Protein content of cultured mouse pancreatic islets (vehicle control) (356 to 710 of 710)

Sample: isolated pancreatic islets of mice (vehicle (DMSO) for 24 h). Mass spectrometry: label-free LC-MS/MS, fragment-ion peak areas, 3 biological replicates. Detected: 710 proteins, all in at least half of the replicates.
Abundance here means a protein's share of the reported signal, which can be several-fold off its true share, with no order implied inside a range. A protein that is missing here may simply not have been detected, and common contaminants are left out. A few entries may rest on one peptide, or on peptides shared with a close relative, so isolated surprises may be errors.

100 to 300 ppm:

- Acot13
- Actn4
- Adk
- Akr1a1
- Akr1c13
- Aldh18a1
- Alyref
- Arg1
- Atp5f1d
- Atp5me
- Atp6v1g1
- Cad
- Cap1
- Cda
- Cdc42
- Chchd2
- Chchd3
- Cirbp
- Cox5b
- Cplx2
- Cpq
- Cst3
- Dars1
- Dhx9
- Eef1d
- Eif2s1
- Eif3c
- Eif4h
- Elavl1
- Eprs1
- Erh
- Erlin2
- Erp29
- Fdps
- Fkbp4
- Gm7324
- Gng12
- Gnpda1
- Golt1b
- Gorasp2
- Hp1bp3
- Hprt1
- Iqgap1
- Kars1
- Kpnb1
- Lgals3bp
- Lman2
- Map1b
- Mvp
- Mydgf
- Myh9
- Myl6
- Naca
- Ndufa13
- Ndufs6
- Ndufs7
- Npepps
- Ociad2
- Ogdh
- Ogdhl
- Ostc
- Pam
- Pcbd1
- Ppa1
- Ppp1cb
- Psmb2
- Psmd1
- Psmd11
- Psmd13
- Psmd14
- Psmd4
- Pycr2
- Rab5a
- Rab7a
- Rac1
- Rap1b
- Rer1
- Rpl10a
- Rpl14
- Rpl21
- Rpl7a
- Rpl8
- Rps27
- Rps5
- Rtn4
- Sec22b
- Sec24d
- Sec61b
- Sec61g
- Selenof
- Slc25a1
- Slc25a11
- Slc2a2
- Spcs1
- Spcs3
- Ssr1
- Ssr4
- Stxbp1
- Sumo3
- Syncrip
- Tm9sf2
- Tm9sf3
- Tmed9
- Ttr
- Ufm1
- Uqcrc2
- Vkorc1
- Vps35
- Yars1

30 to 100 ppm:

- Abracl
- Acadl
- Acbd3
- Adh5
- Aga
- Ahsg
- Akr7a2
- Aldh3a2
- Amy2a5
- Ap2a1
- Ap2b1
- Ap3d1
- Apoo
- Arfgap3
- Arxes2
- Atic
- Atl3
- Atp5f1e
- Atp6v1c1
- AY358078
- Cadps
- Capns1
- Cd63
- Cdh1
- Cds2
- Cenpv
- Cisd2
- Clic1
- Clu
- Cmpk1
- Copz1
- Cryl1
- Cyb5r1
- Cycs
- Dad1
- Dctn2
- Dhrs4
- Dlat
- Dnm2
- Dpm1
- Dync1h1
- Eif5
- Ero1a
- Esyt1
- Fis1
- G6pc2
- Gdap1
- Gfpt1
- Gmppa
- Gmpr
- H1-0
- H1-1
- Hdgf
- Hid1
- Hmga1
- Hsd17b10
- Hsph1
- Idh3g
- Khsrp
- Kif5b
- Lmnb1
- Mapk3
- Marcks
- Mecp2
- Mefv
- Mif
- Mt2
- Mtco2
- Myo6
- Ndrg1
- Ndufa7
- Ndufa8
- Ndufa9
- Ndufb11
- Ndufb4
- Ndufs5
- Nomo1
- Nono
- Npc2
- Nsfl1c
- Nucb1
- Pa2g4
- Pafah1b3
- Pccb
- Pgap1
- Pgm2
- Pgrmc2
- Phpt1
- Psma5
- Psma7
- Psmb7
- Psmc3
- Psmc6
- Psmd2
- Rab10
- Rab5c
- Rab6b
- Rnase4
- Rpl19
- Rpl32
- Rpl36
- Rps12
- Rps15a
- Rps19
- Rps29
- Rrbp1
- Rtcb
- Scamp1
- Scarb2
- Scp2
- Sec11c
- Sh3bgrl
- Skp1
- Slc38a10
- Snd1
- Sorbs2
- Sqstm1
- Ssb
- Sst
- Tardbp
- Tcp1
- Tmed2
- Tmed3
- Tmt1a
- Tollip
- Tpm3
- Tpm3-rs7
- Txndc12
- Txnl1
- Ubqln2
- Uchl1
- Uqcr10
- Usp5
- Vil1
- Vim
- Wfs1

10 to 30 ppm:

- A0A2I3BPG9
- Acaa1a
- Acadvl
- Anxa7
- Aprt
- Arl8b
- Arpc2
- Asah1
- Btf3l4
- Cct7
- Cdv3
- Clint1
- Cops4
- Cpt2
- Ctnnd1
- Ctsz
- Cul3
- Ddx1
- Dpp7
- Dync1i2
- Eif3a
- Eif3b
- Eif5b
- Elapor1
- Enoph1
- Fasn
- Gatd3
- Gls
- Gnpnat1
- Gstp1
- Gstz1
- Hnrnpf
- Hsd17b8
- Kdelr2
- Lrpprc
- Lsm2
- Mpc2
- Mtch2
- Mtmr7
- Ndufv2
- Otub1
- Pgm3
- Pgrmc1
- Ppp2r1a
- Prkar1b
- Prrc1
- Psmc2
- Ptprn2
- Puf60
- Purb
- Rnh1
- Rpl28
- S100a11
- Scfd1
- Sdr39u1
- Serbp1
- Sphkap
- Tpm4
- Tra2b
- Txndc5
- Uchl3
- Ugt2b34
- Uqcr11
- Vat1l

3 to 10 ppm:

- Aimp2
- Asl
- Atp2b4
- Bola1
- Ccdc51
- Cct6a
- Clic4
- Cops2
- Cox5a
- Ctnnbl1
- Ddrgk1
- Ddx3x
- Dnaja1
- Emilin1
- FAM120A
- Grn
- H3-3a
- Hmgn5
- Igfbp7
- Mtmr9
- Myh10
- Ndufb10
- Npm1
- Ola1
- Osbp
- Pde3b
- Pgd
- Plp2
- Prxl2a
- Q8VE95, UPF0598 protein C8orf82 homolog
- QNG1
- Septin2
- Snrpn
- Spock2
- Tbc1d9b
- Tceal3
- Timm50
- Tmem30a
- Tram1

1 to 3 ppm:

- Capzb
- Chordc1
- Gramd2b
- H3c2
- Pgls
- Psme2
- Vasp